== ggh, folate gamma-glutamyl hydrolase, Danio rerio ==

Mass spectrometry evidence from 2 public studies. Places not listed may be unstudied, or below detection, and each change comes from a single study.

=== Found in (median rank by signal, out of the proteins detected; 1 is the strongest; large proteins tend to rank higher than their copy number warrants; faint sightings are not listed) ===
larval trunk | rank 2000 of 6800 (1 study)
PAC2 cells | rank 4100 of 6400 (1 study)

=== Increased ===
day 14 (stationary phase) vs day 8 (exponential phase) — zebrafish PAC2 embryonic cell line cultured cells — 2.4-fold (n=4)
day 28 (late stationary phase) vs day 4 (early exponential phase) — zebrafish PAC2 embryonic cell line cultured cells — 3.9-fold (n=3)
day 18 (early stationary phase) vs day 7 (mid-exponential phase) — zebrafish PAC2 embryonic cell line cultured cells — 3-fold (n=3)